Formin like 1 (FMNL1), Gallus gallus

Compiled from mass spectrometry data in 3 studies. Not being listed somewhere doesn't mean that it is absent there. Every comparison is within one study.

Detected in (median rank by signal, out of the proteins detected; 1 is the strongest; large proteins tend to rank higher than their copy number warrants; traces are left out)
• bursa of Fabricius (Gallus gallus with Reticuloendotheliosis virus): no. 410 of 5600 (1 study)
• DT40 cells: no. 700 of 4100 (1 study)

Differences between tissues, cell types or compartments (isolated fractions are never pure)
• migrasomes (collagen) vs cell body — Gallus gallus embryo cells — 3.2x higher (n=3)